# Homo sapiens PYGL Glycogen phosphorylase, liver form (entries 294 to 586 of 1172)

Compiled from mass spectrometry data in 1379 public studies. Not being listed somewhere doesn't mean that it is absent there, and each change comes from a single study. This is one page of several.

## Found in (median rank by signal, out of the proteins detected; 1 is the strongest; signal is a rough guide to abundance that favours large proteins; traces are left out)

myoblasts	#550 of 3400 (1 study)
hCMEC/D3 cells	#700 of 5500 (2 studies, 570 to 830)
KYSE-270 cells	#860 of 8300 (1 study)
Calu-3 cells (Homo sapiens with Severe acute respiratory syndrome coronavirus 2)	#820 of 7400 (4 studies, 250 to 2600)
urinary bladder	#530 of 3100 (2 studies, 270 to 780)
adipose tissue mast cells	#520 of 3000 (1 study)
HPDE cells	#480 of 2500 (1 study)
liver sinusoidal endothelial cells	#790 of 6800 (1 study)
NCI-H2030 cells	#720 of 5600 (2 studies, 660 to 780)
differentiated neural progenitor cells	#750 of 5900 (1 study)
GP2d cells	#770 of 6200 (1 study)
coronary artery smooth muscle cells	#590 of 3600 (2 studies, 290 to 890)
451Lu cells	#620 of 4000 (1 study)
glioma stem cells	#820 of 7000 (3 studies, 520 to 970)
bone marrow leukemic blasts	#460 of 2200 (1 study)
SK-MEL-2 cells	#800 of 6600 (1 study)
RH36 cells	#640 of 4300 (1 study)
1321N1 cells	#1000 of 11000 (1 study)
Huh1 cells	#760 of 5900 (2 studies, 290 to 1200)
MDA-MB-231 cells	#640 of 4100 (37 studies, middle half 430 to 930)
craniopharyngioma	#600 of 3600 (1 study)
A-498 cells	#730 of 5300 (2 studies, 200 to 1300)
foreskin fibroblasts	#720 of 5100 (2 studies, 540 to 900)
nucleus pulposus	#290 of 830 (1 study)
Hep3B2.1-7 cells	#820 of 6600 (1 study)
dermal lymphatic endothelial cells	#700 of 4600 (1 study)
sonicate fluid	#530 of 2700 (1 study)
trophectoderm stem cells	#560 of 3000 (1 study)
proximal tubular epithelial cells	#820 of 6400 (1 study)
stratum corneum	#620 of 3500 (1 study)
glioblastoma tumor	#580 of 3100 (1 study)
colon cancer cells	#820 of 6100 (1 study)
SiHa cells	#400 of 1400 (1 study)
HEK293 cells	#760 of 5300 (48 studies, middle half 540 to 1200)
PL45 cells	#520 of 2500 (1 study)
leukemic stem/progenitor cells	#930 of 7800 (1 study)
breast tumor	#680 of 4100 (7 studies, 270 to 2000)
glioblastoma stem cells	#620 of 3400 (1 study)
type 1 skeletal muscle fibers	#470 of 1900 (1 study)
U2OS cells	#760 of 5000 (19 studies, middle half 550 to 1000)
skin mast cells	#590 of 2900 (1 study)
HGEK-16 gingival keratinocytes (Homo sapiens with Aggregatibacter aphrophilus)	#630 of 3300 (1 study)
LX-2 cells	#930 of 7300 (2 studies, 540 to 1300)
D283 Med cells	#1100 of 9600 (1 study)
HepG2 cells	#840 of 5800 (21 studies, middle half 450 to 1500)
NCI-H23 cells	#860 of 6100 (2 studies, 570 to 1100)
breast	#560 of 2600 (5 studies, 250 to 1200)
QH cells	#660 of 3500 (1 study)
H1792 cells	#600 of 2900 (1 study)
AC16 cells (Homo sapiens with Severe acute respiratory syndrome coronavirus 2)	#730 of 4400 (1 study)
skeletal muscle myotubes	#650 of 3400 (2 studies, 200 to 1100)
prostate	#560 of 2500 (3 studies, 340 to 620)
HSMM-C3 cells	#710 of 4100 (1 study)
naive pluripotent stem cells	#730 of 4300 (1 study)
HFFF-TERT fibroblasts (Homo sapiens with human cytomegalovirus)	#850 of 5800 (1 study)
mural thrombus	#470 of 1700 (1 study)
BEAS-2B cells	#560 of 2500 (3 studies, 400 to 840)
endometrium	#710 of 4000 (1 study)
NP/inner annulus fibrosus	#360 of 990 (1 study)
enteroids	#900 of 6300 (1 study)
brown adipocytes	#620 of 3100 (1 study)
appendix	#510 of 2000 (1 study)
SK-OV-3 cells	#750 of 4400 (4 studies, 430 to 900)
SaOS-2 cells	#830 of 5400 (2 studies, 100 to 1600)
SW48 cells	#660 of 3400 (1 study)
MRC-5 cells	#780 of 4700 (2 studies, 480 to 1100)
astrocytes (Homo sapiens with Severe acute respiratory syndrome coronavirus 2)	#860 of 5600 (1 study)
internal thoracic artery endothelial cells	#630 of 3000 (1 study)
Huh7 cells (Homo sapiens with SARS coronavirus)	#920 of 6500 (1 study)
HGEK-16 gingival keratinocytes (Homo sapiens with Aggregatibacter actinomycetemcomitans)	#660 of 3300 (1 study)
A431/CCKBR cells	#690 of 3500 (1 study)
A549 cells (Homo sapiens with Influenza B virus)	#850 of 5300 (1 study)
pancreatic tumor	#830 of 5100 (4 studies, 560 to 960)
KM12C cells	#960 of 6800 (1 study)
Huh7 cells	#980 of 7000 (12 studies, middle half 790 to 1100)
intestinal epithelial cell monolayers	#870 of 5500 (1 study)
kidney tubules	#840 of 5000 (1 study)
meningioma	#480 of 1600 (2 studies, 460 to 500)
LM3 cells	#870 of 5300 (1 study)
skull	#780 of 4200 (2 studies, 550 to 1000)
MO3.13 cells	#540 of 2000 (3 studies, 470 to 1100)
pancreatic cancer cells	#950 of 6300 (3 studies, 420 to 1200)
ABC-1 cells	#690 of 3300 (1 study)
KM12 cells	#890 of 5500 (2 studies, 170 to 1600)
HGEK-16 gingival keratinocytes	#670 of 3100 (1 study)
bone marrow mesenchymal stromal cells	#840 of 4800 (2 studies, 300 to 1400)
HGEK-16 gingival keratinocytes (Homo sapiens with Aggregatibacter aphrophilus with Aggregatibacter actinomycetemcomitans)	#700 of 3300 (1 study)
skin	#710 of 3400 (11 studies, middle half 560 to 920)
H1975 cells	#670 of 3000 (1 study)
soleus muscle	#930 of 5800 (1 study)
Hs 766T cells	#600 of 2400 (2 studies, 520 to 680)
uterosacral ligament	#360 of 870 (1 study)
epidermis	#560 of 2100 (4 studies, 120 to 1400)
colon goblet cells	#1000 of 6800 (1 study)
stem cell-derived cerebral organoids	#920 of 5600 (1 study)
RD cells	#1100 of 7700 (2 studies, 800 to 1400)
MCF10A cells	#830 of 4500 (10 studies, middle half 570 to 1000)
SCC-25 cells	#710 of 3300 (1 study)
HFFF-TERT fibroblasts	#1000 of 6900 (2 studies, 900 to 1200)
iPSC-derived neuronal cells	#1100 of 7600 (1 study)
UT-7 cells	#960 of 5900 (1 study)
carotid atherosclerotic plaque	#690 of 3000 (2 studies, 330 to 1100)
kidney tubulointerstitium	#1000 of 6800 (1 study)
PNT1A cells	#920 of 5300 (1 study)
RT-112 cells	#650 of 2600 (2 studies, 46 to 1200)
gingival fibroblasts (Homo sapiens with Human alphaherpesvirus 1)	#920 of 5200 (1 study)
T24 cells	#850 of 4400 (4 studies, 260 to 1400)
neural retina	#360 of 810 (1 study)
QBI-293 cells	#1100 of 7000 (1 study)
embryoid bodies	#1100 of 7200 (1 study)
NCI-H1650 cells	#740 of 3300 (1 study)
lung tumor	#890 of 4700 (5 studies, 440 to 1000)
dental pulp stem cells	#850 of 4400 (1 study)
CaOV3 cells	#920 of 5000 (1 study)
hepatic stellate cells	#1000 of 6400 (1 study)
cancer-associated fibroblasts	#1100 of 6700 (2 studies, 370 to 1800)
epithelial cells	#700 of 2900 (1 study)
synovial fluid	#290 of 490 (1 study)
NCI-H292 cells	#590 of 2000 (1 study)
embryonic stem cells	#1100 of 7200 (5 studies, 420 to 2200)
BT40 cells	#900 of 4600 (1 study)
spleen	#750 of 3200 (1 study)
A375 cells	#1000 of 5800 (15 studies, middle half 840 to 1600)
786-O cells	#580 of 1900 (2 studies, 450 to 700)
iPSC-derived cardiomyocytes	#1000 of 6000 (7 studies, 290 to 2900)
lung	#760 of 3200 (8 studies, middle half 480 to 1000)
low-grade serous ovarian carcinoma cell lines	#990 of 5500 (1 study)
liver metastasis	#1100 of 7000 (1 study)
RPTEC/TERT1 cells	#780 of 3300 (2 studies, 760 to 790)
HepaRG cells	#630 of 2200 (3 studies, 300 to 700)
pancreatic β-like cell spheroids	#650 of 2400 (1 study)
WPMY-1 cells	#750 of 3100 (1 study)
HFFF-TERT fibroblasts (Homo sapiens with Vaccinia virus)	#1100 of 6900 (2 studies, 970 to 1300)
pancreatic cancer cell lines	#810 of 3500 (1 study)
A549 cells (Homo sapiens with Influenza A virus)	#1100 of 7100 (4 studies, 430 to 1600)
NCM460 cells	#500 of 1300 (1 study)
C3A cells	#810 of 3400 (1 study)
C-33 A cells	#510 of 1400 (1 study)
HEK293 Flp-In cells	#1300 of 8400 (1 study)
prostate tumor orthograft (Homo sapiens with Mus musculus)	#750 of 3000 (1 study)
inner annulus fibrosus	#430 of 970 (1 study)
vertebral bone marrow	#380 of 760 (1 study)
A2780 cells	#1200 of 7300 (3 studies, 780 to 2800)
gastric tumor tissue immune cells	#560 of 1600 (1 study)
infrarenal aorta	#680 of 2300 (1 study)
astrocytes (Homo sapiens with Human immunodeficiency virus 1 with Severe acute respiratory syndrome coronavirus 2)	#1100 of 5600 (1 study)
THP-1 cells (Homo sapiens with Mycobacterium marinum)	#780 of 3100 (1 study)
143B cells	#960 of 4500 (1 study)
astrocytes	#900 of 4000 (3 studies, 510 to 1200)
thoracic aorta	#1200 of 6800 (1 study)
ovarian tumor	#1200 of 7300 (3 studies, 640 to 1700)
mobilized peripheral blood CD34+ cells	#1300 of 8300 (1 study)
OV81.2 cells	#1200 of 7200 (1 study)
bronchoalveolar lavage fluid	#620 of 1800 (5 studies, 390 to 1000)
BE(2)-C cells	#1300 of 7400 (1 study)
RD cells (Homo sapiens with Enterovirus A71)	#750 of 2600 (1 study)
UMRC-2 cells	#720 of 2400 (1 study)
dermal fibroblasts	#1100 of 5300 (10 studies, middle half 740 to 1800)
lens	#440 of 880 (2 studies, 400 to 490)
HMC3 cells	#1400 of 8100 (2 studies, 770 to 1900)
adrenal gland	#1200 of 6300 (3 studies, 600 to 1500)
lentoid bodies	#1400 of 8700 (1 study)
HPNE cells	#1100 of 4900 (1 study)
iPSC-derived cardioids	#1000 of 4600 (1 study)
nasal mucosa	#960 of 4000 (1 study)
C-28/I2 cells	#940 of 3800 (1 study)
N/TERT-1 keratinocytes	#1300 of 6900 (1 study)
NCH82 cells	#780 of 2600 (1 study)
SK-N-SH cells (Homo sapiens with Severe acute respiratory syndrome coronavirus 2)	#1000 of 4600 (1 study)
melanoma	#1300 of 7300 (3 studies, 550 to 1600)
midbrain organoids	#1000 of 4400 (2 studies, 780 to 1200)
pancreatic tumor stroma	#670 of 1900 (1 study)
carotid artery	#710 of 2200 (1 study)
bronchoalveolar lavage fluid (Homo sapiens with Severe acute respiratory syndrome coronavirus 2)	#420 of 720 (1 study)
Ewing sarcoma cells	#1300 of 7300 (1 study)
HCCLM3 cells	#1200 of 5800 (1 study)
mature monocyte-derived dendritic cells (Homo sapiens with human herpesvirus 1)	#950 of 3800 (1 study)
esophageal epithelium	#780 of 2500 (1 study)
bone marrow stromal cells	#830 of 2800 (2 studies, 600 to 1100)
mature monocyte-derived dendritic cells	#970 of 3800 (1 study)
A549 cells (Homo sapiens with Severe acute respiratory syndrome coronavirus 2)	#1000 of 4100 (4 studies, 390 to 1300)
pancreatic duct-like organoids	#1100 of 5200 (2 studies, 960 to 1300)
IMR-90 cells	#1400 of 7500 (1 study)
cerebellum	#950 of 3600 (2 studies, 180 to 1700)
induced neurons	#1400 of 7600 (3 studies, 1300 to 5100)
choroid plexus organoids	#1300 of 6300 (1 study)
Hs68 cells	#540 of 1200 (1 study)
SU.86.86 cells	#1400 of 7900 (1 study)
AC16 cells	#1300 of 6500 (2 studies, 860 to 1700)
bone marrow mesenchymal progenitor cells	#950 of 3500 (1 study)
fibroblastic foci	#840 of 2700 (1 study)
skin dermal-epidermal junction	#490 of 920 (1 study)
mammary xenograft tumor (Homo sapiens with Mus musculus)	#1500 of 8100 (1 study)
skin fibroblasts	#1000 of 3900 (10 studies, middle half 790 to 2000)
SUIT-2 cells	#780 of 2300 (2 studies, 610 to 950)
SK-MEL-147 cells	#1500 of 8000 (1 study)
HEK293A cells	#1100 of 4400 (1 study)
T-REx-293 cells	#1400 of 7100 (2 studies, 1200 to 1600)
lung microvascular endothelial cells	#1100 of 4600 (1 study)
esophagus	#860 of 2800 (6 studies, 250 to 1300)
cardiac organoids	#1200 of 5200 (2 studies, 1100 to 1300)
lung adenocarcinoma cells	#1400 of 7100 (2 studies, 910 to 1900)
A549 cells (Homo sapiens with Human adenovirus C serotype 5)	#1200 of 5600 (1 study)
Mast97 cells	#1500 of 8700 (1 study)
neuroepithelial stem cells	#940 of 3200 (1 study)
monocyte-derived mature dendritic cells (Homo sapiens with Human alphaherpesvirus 1)	#1000 of 3900 (1 study)
placenta	#660 of 1500 (2 studies, 540 to 770)
HFF cells infected with parasites (Toxoplasma gondii with Homo sapiens)	#1100 of 4000 (1 study)
outer annulus fibrosus	#660 of 1500 (1 study)
Patu-T cells	#890 of 2800 (1 study)
monocyte-derived dendritic cells	#780 of 2100 (1 study)
circulating osteoprogenitor cells	#900 of 2900 (1 study)
U251 cells	#1200 of 5400 (3 studies, 980 to 1400)
monocyte-derived mature dendritic cells	#1100 of 3900 (1 study)
ERα-CALUX cells	#1200 of 4700 (1 study)
MD55A3 cells	#1500 of 7700 (1 study)
mammary gland	#530 of 950 (1 study)
LGG275 astrocytoma cells	#1300 of 5300 (1 study)
mature monocyte-derived dendritic cells (Homo sapiens with human herpesvirus 2)	#1100 of 3800 (1 study)
oral squamous cell carcinoma	#1200 of 4600 (1 study)
cardiac microtissue	#1000 of 3300 (1 study)
monocyte-derived mature dendritic cells (Homo sapiens with Human alphaherpesvirus 2)	#1100 of 3900 (1 study)
Huh7 cells (Homo sapiens with MERS coronavirus)	#1400 of 6900 (1 study)
iPSC-derived cardiac cells	#1400 of 6800 (1 study)
NLF cells	#1000 of 3600 (1 study)
colon organoids	#1000 of 3300 (3 studies, 770 to 1200)
femoral artery	#1100 of 3600 (1 study)
patient-derived glioblastoma cells	#1100 of 4100 (1 study)
testis	#1100 of 3900 (2 studies, 850 to 1300)
liver endothelial cells	#1600 of 8400 (1 study)
Caki-2 cells	#1000 of 3300 (1 study)
ACHN cells	#1000 of 3400 (1 study)
iPSC-derived midbrain progenitor cells	#1500 of 6700 (1 study)
H1299 cells	#1500 of 7300 (3 studies, 620 to 2200)
HEL cells	#1300 of 5500 (1 study)
EGI-1 cells	#1400 of 5800 (1 study)
bone marrow stromal stem cells	#1100 of 3700 (1 study)
A431 cells	#1500 of 6200 (4 studies, 480 to 3600)
myotubes	#1100 of 3700 (2 studies, 860 to 1400)
aortic endothelial cells	#1500 of 6100 (2 studies, 930 to 2000)
gingiva	#710 of 1400 (1 study)
colon mucosa	#1200 of 3700 (4 studies, 1000 to 1300)
T47D cells	#1300 of 4800 (7 studies, 360 to 3200)
MFM223 and MDA-MB-231 cells	#1600 of 6900 (1 study)
pancreatic neuroendocrine neoplasm	#1600 of 7000 (1 study)
HFF-1 cells	#1300 of 4700 (4 studies, 1300 to 1600)
cerebral organoids	#1400 of 5700 (8 studies, middle half 1100 to 2400)
SNU-475 cells	#610 of 1000 (1 study)
bile duct	#1300 of 4600 (1 study)
meibomian gland carcinoma cells	#1200 of 3800 (1 study)
hTERT RPE-1 cells	#1600 of 7100 (3 studies, 700 to 1700)
ChiPS4 cells	#1200 of 3900 (1 study)
left ventricle	#1500 of 6100 (2 studies, 290 to 2700)
BT-474 cells	#1400 of 5400 (2 studies, 540 to 2300)
colon	#1300 of 4400 (6 studies, 340 to 1800)
jejunal enteroids	#1600 of 6700 (1 study)
transplanted colon organoids	#1300 of 4700 (1 study)
MCF-7 cells	#1400 of 5000 (21 studies, middle half 700 to 2200)
blood	#920 of 2200 (2 studies, 570 to 1300)
prostate cancer organoids	#1700 of 7100 (1 study)
kidney cortex	#1600 of 6200 (1 study)
MelJuSo cells	#1400 of 5000 (2 studies, 860 to 2000)
high-grade glioma	#1200 of 3500 (2 studies, 460 to 1900)
glioblastoma cells	#1200 of 3600 (7 studies, 200 to 1600)
SEM cells	#1800 of 8100 (1 study)
cerebrospinal fluid	#640 of 1000 (1 study)
air-liquid interface bronchial epithelial cultures (Homo sapiens with Rhinovirus C)	#890 of 1900 (1 study)
aortic valve	#1300 of 3800 (1 study)
colorectal tumor	#1300 of 4000 (5 studies, 870 to 2300)
KURAMOCHI cells	#1500 of 5100 (1 study)
glomeruli	#1300 of 3800 (2 studies, 560 to 2000)
intrahepatic cholangiocarcinoma cell lines	#1100 of 2700 (1 study)
testicular peritubular cells	#720 of 1200 (1 study)
gastric cancer cell lines	#1800 of 7500 (1 study)
U-87 MG cells	#1800 of 7400 (3 studies, 410 to 2300)
lung endothelial cells	#2000 of 8500 (1 study)
kidney endothelial cells	#2000 of 8500 (1 study)
LN-229 cells	#950 of 2000 (2 studies, 700 to 1200)
MCF7-TR cells	#760 of 1300 (1 study)
amniotic fluid cells	#900 of 1800 (3 studies, 810 to 1200)
neural progenitor cells	#1600 of 5700 (5 studies, 550 to 3200)
MAST109 cells	#2000 of 8700 (1 study)
Calu-3 cells	#1900 of 7400 (2 studies, 1100 to 2600)
HT-29 cells	#1800 of 7100 (6 studies, 570 to 2400)
Caki-1 cells	#1100 of 2800 (2 studies, 450 to 1800)
differentiated neurons	#1200 of 3200 (1 study)
KCNR cells	#2000 of 8700 (1 study)
occipital artery	#1400 of 4200 (1 study)
fibroblasts (Homo sapiens with Human betaherpesvirus 5)	#1800 of 6900 (1 study)
HFF-1 cells (Homo sapiens with Human betaherpesvirus 5)	#1600 of 5100 (1 study)
coronary artery endothelial cells	#1400 of 3900 (2 studies, 1100 to 1700)
iPSC-derived astrocytes	#1800 of 6800 (3 studies, 1400 to 2100)
fibroblasts	#1700 of 5700 (6 studies, 590 to 2900)